Homo sapiens NAPB Beta-soluble NSF attachment protein

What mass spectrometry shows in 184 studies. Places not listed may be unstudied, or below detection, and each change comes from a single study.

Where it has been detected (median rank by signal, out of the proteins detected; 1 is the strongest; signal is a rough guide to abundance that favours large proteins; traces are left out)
• premotor cortex; no. 100 of 3700 (1 study)
• middle temporal gyrus; no. 120 of 3200 (1 study)
• temporal cortex; no. 160 of 4800 (2 studies, 150 to 180)
• sensorimotor cortex; no. 140 of 3200 (1 study)
• cerebral cortex; no. 210 of 5500 (5 studies, 160 to 930)
• amygdala; no. 130 of 1700 (1 study)
• perirhinal cortex; no. 230 of 4900 (1 study)
• hippocampus; no. 240 of 4100 (4 studies, 110 to 260)
• dorsolateral prefrontal cortex; no. 200 of 2800 (1 study)
• temporal lobe; no. 240 of 3800 (1 study)
• CA1 region of hippocampus; no. 290 of 5300 (1 study)
• prefrontal cortex; no. 160 of 1600 (3 studies, 99 to 550)
• dentate gyrus; no. 290 of 4900 (1 study)
• frontal cortex; no. 250 of 3500 (6 studies, 140 to 310)
• occipital cortex; no. 280 of 3800 (1 study)
• cerebellum; no. 270 of 3700 (5 studies, 84 to 320)
• olfactory bulb; no. 250 of 3000 (2 studies, 170 to 330)
• brain; no. 280 of 3800 (7 studies, 92 to 490)
• entorhinal cortex; no. 320 of 4800 (1 study)
• meninges; no. 230 of 2400 (1 study)
• brainstem; no. 310 of 4000 (1 study)
• parietal cortex; no. 310 of 3700 (1 study)
• cerebellar cortex; no. 200 of 1500 (1 study)
• substantia nigra; no. 370 of 3200 (4 studies, 220 to 520)
• white matter; no. 300 of 2000 (6 studies, 82 to 700)
• motor cortex; no. 450 of 3000 (1 study)
• iPSC-derived neurons; no. 740 of 6900 (5 studies, 210 to 4900)
• iPSC-derived dopaminergic neurons; no. 860 of 8800 (1 study)
• neurons; no. 720 of 5800 (1 study)
• Purkinje cells; no. 560 of 3400 (1 study)
• retina; no. 630 of 4100 (2 studies, 550 to 710)
• medulla oblongata; no. 560 of 2900 (1 study)
• induced neurons; no. 810 of 5900 (5 studies, 280 to 1300)
• iPSC-derived midbrain dopaminergic neurons; no. 1100 of 6800 (2 studies, 380 to 1800)
• glioblastoma; no. 910 of 4300 (2 studies, 630 to 1200)
• midbrain organoids; no. 910 of 4400 (2 studies, 670 to 1200)
• adrenal gland; no. 830 of 3600 (1 study)
• iPSC-derived neuronal cells; no. 1400 of 7600 (1 study)
• high-grade glioma; no. 1100 of 4600 (1 study)
• cerebral organoids; no. 1300 of 6100 (7 studies, 970 to 3600)
• double-positive cells; no. 1300 of 5800 (1 study)
• glioblastoma tumor; no. 960 of 3100 (1 study)
• Merkel cell carcinoma xenograft tumor (Homo sapiens with Mus musculus); no. 1800 of 11000 (1 study)
• cortical organoids; no. 1200 of 4900 (4 studies, 580 to 1600)
• KCNR cells; no. 1700 of 8700 (1 study)
• pluripotent stem cell-derived neurons; no. 1200 of 4100 (1 study)
• iPSC-derived neural cells; no. 1700 of 8300 (1 study)
• head and neck squamous cell carcinoma tumor; no. 1900 of 9200 (1 study)
• skeletal muscle organoids; no. 620 of 920 (1 study)
• MAST109 cells; no. 1900 of 8700 (1 study)
• 2-cell embryo; no. 1700 of 6100 (1 study)
• mammary xenograft tumor (Homo sapiens with Mus musculus); no. 2100 of 8100 (1 study)
• medulloblastoma tumor; no. 2100 of 8300 (1 study)
• medulloblastoma; no. 2100 of 7700 (2 studies, 2100 to 2200)
• telencephalic organoids; no. 1900 of 5900 (1 study)
• TT cells; no. 2300 of 8100 (1 study)
• prostate; no. 1300 of 2500 (1 study)
• cortical neurons; no. 1200 of 2200 (1 study)
• Mast97 cells; no. 2500 of 8700 (1 study)
• NCI-H660 cells; no. 2700 of 9500 (1 study)
• MO3.13 cells; no. 1100 of 1700 (1 study)
• adrenal medulla; no. 1400 of 2400 (1 study)
• WaGa cells (Homo sapiens with Merkel cell polyomavirus); no. 1800 of 4200 (1 study)
• paraganglioma; no. 1700 of 3500 (1 study)
• cholangiocytes; no. 2500 of 7500 (1 study)
• blood; no. 1700 of 3400 (1 study)
• brainstem organoids; no. 1600 of 3000 (1 study)
• pancreatic islets; no. 2500 of 6900 (1 study)
• iPSC-derived cortical neurons; no. 2300 of 5500 (2 studies, 880 to 3700)
• COR-L24 cells; no. 2900 of 8500 (1 study)
• A2780 cells; no. 1500 of 2200 (1 study)
• placenta; no. 1600 of 2500 (1 study)
• SH-SY5Y cells; no. 2800 of 7500 (7 studies, 2400 to 3500)
• glioblastoma primary cells; no. 1900 of 3200 (1 study)
• NB1 cells; no. 3100 of 8300 (2 studies, 1400 to 4800)
• pancreatic neuroendocrine neoplasm; no. 3000 of 7000 (1 study)
• pheochromocytoma cells; no. 2200 of 3600 (1 study)
• MM.1S cells; no. 3100 of 6900 (2 studies, 1300 to 4800)
• germinal vesicle oocytes; no. 2900 of 6000 (1 study)
• IMR-32 cells; no. 2100 of 3200 (1 study)
• frontal lobe; no. 2100 of 3000 (1 study)
• BT-549 cells; no. 3300 of 7500 (1 study)
• craniopharyngioma; no. 2300 of 3600 (1 study)
• MKL-1 cells (Homo sapiens with Merkel cell polyomavirus); no. 2500 of 3900 (1 study)
• SK-N-BE(2) cells; no. 3300 of 6600 (2 studies, 3000 to 3600)
• PeTa cells; no. 2500 of 3700 (1 study)
• CD4+ T cells; no. 3600 of 7700 (1 study)
• diffuse intrinsic pontine glioma cells; no. 2600 of 3800 (1 study)
• BE(2)-C cells; no. 3700 of 7400 (1 study)
• Hs 578T cells; no. 3200 of 5500 (1 study)
• MCF-7 cells; no. 3800 of 7100 (2 studies, 2300 to 5300)
• brain organoids (Homo sapiens with Oropouche virus); no. 3300 of 5200 (1 study)
• SK-N-BE(2) cells (Homo sapiens with Human alphaherpesvirus 3); no. 3600 of 5600 (1 study)
• D283 Med cells; no. 4800 of 9600 (1 study)
• VCaP cells; no. 4200 of 7100 (1 study)
• differentiated neural progenitor cells; no. 4000 of 5900 (1 study)
• HEK293T cells; no. 4500 of 7400 (2 studies, 4000 to 5100)
• neural progenitor cells; no. 4800 of 7300 (3 studies, 2900 to 4900)
• HFFF-TERT fibroblasts (Homo sapiens with Human betaherpesvirus 5); no. 5000 of 7800 (1 study)
• lung; no. 6000 of 9800 (2 studies, 4600 to 7400)
• HEK293 Flp-In cells; no. 5800 of 8400 (1 study)
• SK-MEL-28 cells; no. 6600 of 11000 (1 study)
• SW480 cells; no. 5900 of 8500 (1 study)
• MDA-MB-468 cells; no. 7000 of 11000 (1 study)

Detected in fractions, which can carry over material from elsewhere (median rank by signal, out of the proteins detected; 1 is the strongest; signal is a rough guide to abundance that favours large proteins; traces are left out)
• cerebral cortex, synaptoneurosomes; no. 110 of 5400 (1 study)
• brain, sarkosyl-insoluble fraction; no. 100 of 2500 (1 study)
• brain, extracellular vesicles; no. 140 of 2400 (2 studies, 130 to 160)
• frontal cortex, sarkosyl-insoluble fraction; no. 140 of 2100 (1 study)
• cerebral cortex, synaptosomes; no. 86 of 840 (1 study)
• cerebral cortex, insoluble fraction; no. 110 of 1200 (1 study)
• white matter, extracellular vesicles; no. 220 of 3500 (1 study)
• spinal cord, synaptoneurosomes; no. 330 of 5500 (1 study)
• substantia nigra pars compacta, neuromelanin granules; no. 160 of 1200 (1 study)
• angular gyrus, Sarkosyl-soluble fraction; no. 330 of 4000 (1 study)
• frontal cortex, aggregate-depleted supernatant; no. 220 of 1500 (1 study)
• frontal cortex, high-speed pellet; no. 190 of 1100 (1 study)
• brain white matter, myelin; no. 400 of 4600 (1 study)
• iPSC-derived cortical neurons, insoluble fraction; no. 340 of 3200 (1 study)
• cerebral cortex, sarkosyl-insoluble fraction; no. 280 of 1800 (1 study)
• parietal cortex, extracellular matrix; no. 160 of 590 (1 study)
• substantia nigra, neuromelanin granules; no. 310 of 1800 (1 study)
• prefrontal cortex, large extracellular vesicles; no. 250 of 1100 (1 study)
• substantia nigra, synaptosomes; no. 290 of 1100 (1 study)
• NGP cells, plasma membrane; no. 680 of 5500 (1 study)
• hippocampus, RIPA buffer extract; no. 590 of 4200 (1 study)
• cerebral cortex, microvessels; no. 730 of 6100 (1 study)
• retina, RIPA buffer extract; no. 660 of 4600 (1 study)
• brain, extracellular matrix; no. 360 of 1200 (1 study)
• middle frontal gyrus, membranes; no. 450 of 1700 (1 study)
• iPSC-derived motor neurons, synaptosomes; no. 710 of 3300 (1 study)
• angular gyrus, sarkosyl-insoluble fraction; no. 1400 of 7500 (1 study)
• neuroblastoma xenograft, plasma membrane; no. 1100 of 4300 (1 study)
• retina, lysis buffer extract; no. 1200 of 4400 (1 study)

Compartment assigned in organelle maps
• cytosol (UniProt gives membrane); NCI-H1975 cells, NCI-H2009 cells, NCI-H727 cells

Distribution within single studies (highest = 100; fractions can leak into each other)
• MCF7 cells 100, HCC1187 cells 94, HCC1569 cells 73, HCC1937 cells 64, down to HCC1954 cells 31
• SUM185PE cells 100, HCC2157 cells 41, MDA-MB-468 cells 35, HCC1937 cells 35, down to HCC1599 cells 27
• MOLT-13 cells 100, CCRF-HSB-2 cells 92, TALL-104 cells 90, MOLT-17 cells 83, down to RPMI-8402 cells 41
• TT cells 100, COR-L24 cells 70
• fractions of HEK293T cells: REEP5-positive ER membrane vesicles 100, microsomes 75, whole 40

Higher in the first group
• 22Rv1 prostate cancer cells vs benign RWPE-1 cells, both in MEM — human 22Rv1 prostate cancer cells vs human RWPE-1 benign prostate epithelial cells — quantified only in 22Rv1 (n=3)
• bleomycin (60 ug/mL, 72 h) vs DMSO control — human A549 lung adenocarcinoma cells — 2-fold (n=5)
• osteogenic induction for 14 days vs growth medium (day 0), mock control cells — human ASC/TERT1 adipose-derived mesenchymal stem cells carrying an empty vector — quantified only in mock day 14 (n=3)
• day 43 vs day 0 of differentiation — human cerebral organoids derived from stem cells — 1.4-fold (n=4)
• day 70 vs day 0 of differentiation — human cerebral organoids derived from stem cells — 1.7-fold (n=4)
• day 120 vs day 0 of differentiation — human cerebral organoids derived from stem cells — 1.8-fold (n=4)
• cortical organoids (IDMA medium) vs undifferentiated iPSCs — 10-week cortical organoids differentiated from human induced pluripotent stem cells vs human induced pluripotent stem cells (UCLiOO017-A-1 line) — 110-fold (n=3)
• cortical organoids (BrainPhys medium) vs undifferentiated iPSCs — 10-week cortical organoids differentiated from human induced pluripotent stem cells vs human induced pluripotent stem cells (UCLiOO017-A-1 line) — 96-fold (n=3)
• 14 days of differentiation (PBS) vs undifferentiated — human neural stem cells differentiated in culture for 14 days vs human neural stem cells in culture — 9.3-fold (n=3)
• embryoid body differentiation vs undifferentiated stem cells — embryoid bodies differentiated from human HS980 embryonic stem cells vs human HS980 embryonic stem cells — 1.3-fold (n=3)
• late basophilic stage vs proerythroblast/early basophilic stage — FACS-sorted erythroid cells from in vitro differentiation of human CD34+ hematopoietic stem and progenitor cells — 1.5-fold (n=4)
• polychromatophilic stage vs late basophilic stage — FACS-sorted erythroid cells from in vitro differentiation of human CD34+ hematopoietic stem and progenitor cells — 1.6-fold (n=4)
• orthochromatic stage vs polychromatophilic stage — FACS-sorted erythroid cells from in vitro differentiation of human CD34+ hematopoietic stem and progenitor cells — 2.5-fold (n=4)
• hypoxia (1% O2, 1 week) vs normoxia (21% O2) — human HEK293 wild-type cells — 1.6-fold (n=3)
• Ngn2-induced neurons (18 days) vs hiPSCs — human hiPSC-derived Ngn2-induced neurons vs human hiPSCs — 43-fold (n=2)
• differentiation time point 10 vs time point 1 — human iPSC-derived NGN2-induced glutamatergic neurons — 9.2-fold (n=2)
• day 1 vs day 0 of neuronal differentiation — H9 human embryonic stem cells differentiating into induced neurons by NGN2 induction — 1.4-fold (n=2)
• day 2 vs day 0 of neuronal differentiation — H9 human embryonic stem cells differentiating into induced neurons by NGN2 induction — 1.9-fold (n=2)
• day 4 vs day 0 of neuronal differentiation — H9 human embryonic stem cells differentiating into induced neurons by NGN2 induction — 2.4-fold (n=2)
• day 6 vs day 0 of neuronal differentiation — H9 human embryonic stem cells differentiating into induced neurons by NGN2 induction — 3-fold (n=2); this study has 3 more such comparisons
• 9 days of differentiation vs undifferentiated iPSCs — human iPSC-derived NGN2-induced glial-free excitatory neurons (igNeurons) differentiated from iPSCs — quantified only in Day 9 (n=3)
• day 40 neurons vs undifferentiated iPSCs — human iPSC-derived NGN2-induced glial-free excitatory neurons (igNeurons) differentiated from iPSCs — quantified only in Day 40 (n=3)
• day 7 of neuronal induction vs undifferentiated iPSCs — human iPSC-derived cells carrying doxycycline-inducible NGN2, cultured feeder-free — 170-fold (n=3)
• day 14 of neuronal induction vs undifferentiated iPSCs — human iPSC-derived cells carrying doxycycline-inducible NGN2, cultured feeder-free — 210-fold (n=3)
• day 3 of neuronal differentiation vs undifferentiated iPSCs — human KOLF2.1J iPSCs differentiated into neurons in culture — 11-fold (n=5)
• day 7 of neuronal differentiation vs undifferentiated iPSCs — human KOLF2.1J iPSCs differentiated into neurons in culture — 42-fold (n=5)
• day 10 of neuronal differentiation vs undifferentiated iPSCs — human KOLF2.1J iPSCs differentiated into neurons in culture — 80-fold (n=5)
• day 14 of neuronal differentiation vs undifferentiated iPSCs — human KOLF2.1J iPSCs differentiated into neurons in culture — 110-fold (n=5); this study has 2 more such comparisons
• day 5 vs day 0 of doxycycline-induced NGN3 differentiation — human NGN3-inducible iPSC-derived neurons (NGN3m line) differentiated in culture — quantified only in Day 5 (n=3)
• day 5 vs day 3 of doxycycline-induced NGN3 differentiation — human NGN3-inducible iPSC-derived neurons (NGN3m line) differentiated in culture — 4-fold (n=3)
• LNCaP prostate cancer cells vs benign RWPE-1 cells, both in MEM — human LNCaP prostate cancer cells vs human RWPE-1 benign prostate epithelial cells — quantified only in LNCaP (n=3)
• STARD7 shRNA knockdown vs control shRNA — human MCF7 breast cancer cells — 4.4-fold (n=3)
• palbociclib (7 days) vs DMSO, in serum-containing medium — human MDA-MB-231 breast cancer cells — 1.4-fold (n=2)
• palbociclib (7 days) vs DMSO, serum-free medium for the last 24 h — human MDA-MB-231 breast cancer cells — 1.3-fold (n=3)
• differentiation time point 10 vs time point 1 — human iPSC-derived patterned motor neurons — 8.3-fold (n=2)
• IFN-γ (48 h) vs no IFN-γ, both with negative control siRNA — human NCI-H1944 lung adenocarcinoma cells — 1.4-fold (n=3)
• RMC-7977 (168 h) vs DMSO — human PANC-1 pancreatic cancer cells — 1.9-fold (n=3)
• 5 uM brequinar (7 days) vs DMSO — human PaTu-8902 pancreatic cancer cells — 1.3-fold (n=3)
• PC3 prostate cancer cells vs benign RWPE-1 cells, both in MEM — human PC3 prostate cancer cells vs human RWPE-1 benign prostate epithelial cells — quantified only in PC3 (n=3)
• signet ring carcinoma cells vs non-cancerous epithelial cells — laser-microdissected cells from formalin-fixed prostate tissue of a patient with signet ring cell carcinoma — 2.7-fold (n=3)
• day 3 vs day 0 of neuronal induction, 2D culture — human ReNcell neural stem cells differentiated into neurons — 1.5-fold (n=2)
• day 8 vs day 0 of neuronal induction, 2D culture — human ReNcell neural stem cells differentiated into neurons — 1.9-fold (n=2)
• day 18 vs day 0 of neuronal induction, 2D culture — human ReNcell neural stem cells differentiated into neurons — 1.6-fold (n=2)
• day 8 vs day 0 of neuronal induction, 3D culture — human ReNcell neural stem cells differentiated into neurons — 1.6-fold (n=2)
• day 18 vs day 0 of neuronal induction, 3D culture — human ReNcell neural stem cells differentiated into neurons — 1.7-fold (n=2)
• differentiated vs undifferentiated, wild type — human SH-SY5Y neuroblastoma cells — quantified only in Diff WT (n=3)
• retinoic acid in 10% FBS for 6 days vs undifferentiated — human SH-SY5Y neuroblastoma cells — 1.6-fold (n=3)
• retinoic acid in 3% FBS for 6 days vs undifferentiated — human SH-SY5Y neuroblastoma cells — 2.1-fold (n=3)
• retinoic acid then retinoic acid plus TPA in 3% FBS for 6 days vs undifferentiated — human SH-SY5Y neuroblastoma cells — 1.9-fold (n=3)
• DOT1L inhibitor plus EZH2 inhibitor vs DMSO — human SU-DHL-6 diffuse large B cell lymphoma cells — 1.8-fold (n=4)
• day 60 vs day 40 — intact dorsal forebrain-enriched telencephalic organoids grown from human H9 embryonic stem cells — 1.5-fold (n=3)
• day 90 vs day 60 — intact dorsal forebrain-enriched telencephalic organoids grown from human H9 embryonic stem cells — 1.3-fold (n=3)
• aging vs control — human WI-38 fibroblast cells — 3-fold

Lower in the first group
• cerebral amyloid angiopathy vs non-demented controls (Braak 0-3) — frontal cortex tissue homogenates from human donors — 1.6-fold (n=5)
• day 120 vs day 40 in hSYN1::dTomato+ neurons — hSYN1::dTomato-positive cells FACS-sorted from telencephalic organoids grown from human H9 dual reporter stem cells — 1.5-fold (n=3)
• heterozygous USP7 knockout vs wild type, differentiated — human SH-SY5Y neuroblastoma cells — 3.1-fold (n=3)
• semantic dementia vs non-demented controls — laser-microdissected grey matter of temporal cortex from human post-mortem brain — 1.5-fold (n=22)

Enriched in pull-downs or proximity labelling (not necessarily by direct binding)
• mouse anti-ITM2B pull-down vs mouse IgG control — anti-ITM2B immunoprecipitates from post-mortem human retina — 66-fold (n=3, technical repeats)

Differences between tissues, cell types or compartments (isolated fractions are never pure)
• microsomes vs cell lysate — human HEK293T cells expressing cleavable epitope-tagged REEP5 — 1.8-fold higher (n=3)
• microsomes vs cell lysate — human HEK293T cells expressing cleavable epitope-tagged SEC61b — 2.7-fold higher (n=3)
• neurites vs somata, wild-type ZNF804A — Homo sapiens iPSC-derived cortical neurons — 2.1-fold higher (n=5)
• 100,000 g pellet vs 10,000 g pellet — extracellular vesicles from conditioned medium of human Jurkat cells — 2.1-fold higher (n=3)
• hSYN1::dTomato+ neurons vs SOX2::EGFP+ progenitors at day 40 — Homo sapiens — 4.8-fold higher (n=3)
• hSYN1::dTomato+ neurons vs SOX2::EGFP+ progenitors at day 60 — Homo sapiens — 2.6-fold higher (n=3)
• hSYN1::dTomato+ neurons vs SOX2::EGFP+ progenitors at day 90 — Homo sapiens — 2-fold higher (n=3)
• hSYN1::dTomato+ neurons vs SOX2::EGFP+ progenitors at day 120 — Homo sapiens — 2-fold higher (n=3)
• islets vs exocrine tissue, non-pregnant — Homo sapiens — 3.3-fold higher (n=6)